== WD_REPEATS_REGION domain-containing protein (GLYMA_05G243800), Glycine max ==

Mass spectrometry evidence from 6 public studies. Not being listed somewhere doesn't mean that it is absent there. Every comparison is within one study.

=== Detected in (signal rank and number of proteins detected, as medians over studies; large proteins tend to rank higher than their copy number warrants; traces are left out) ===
- seed	rank 180 of 3500 (1 study)
- tofu	rank 140 of 1300 (1 study)
- leaf (Glycine max with Tetranychus urticae)	rank 150 of 840 (1 study)
- leaf	rank 230 of 1800 (3 studies, 130 to 1300)
- root	rank 3900 of 5500 (1 study)

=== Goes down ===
- Tetranychus urticae infestation (21 days) vs not infested [leaves of soybean plants (Glycine max)]: 1.8x (n=3)